**Xenopus tropicalis rpl3 (60S ribosomal protein L3)**

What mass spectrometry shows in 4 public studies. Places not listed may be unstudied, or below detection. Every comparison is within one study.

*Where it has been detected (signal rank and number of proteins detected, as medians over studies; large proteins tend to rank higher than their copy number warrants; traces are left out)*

embryo [no. 45 of 1900 (1 study)]
toe tip [no. 180 of 2300 (1 study)]
toe tip with claw [no. 210 of 2100 (1 study)]
back skin [no. 230 of 2100 (1 study)]

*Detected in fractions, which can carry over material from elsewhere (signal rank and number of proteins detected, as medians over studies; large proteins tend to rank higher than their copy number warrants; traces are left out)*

skin, stratum corneum [no. 210 of 1200 (1 study)]

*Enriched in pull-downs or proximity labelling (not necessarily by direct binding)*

HA-E2f1 pull-down vs control pull-down — anti-HA immunoprecipitates from stage 8 Xenopus tropicalis embryos — 2.7-fold (n=2)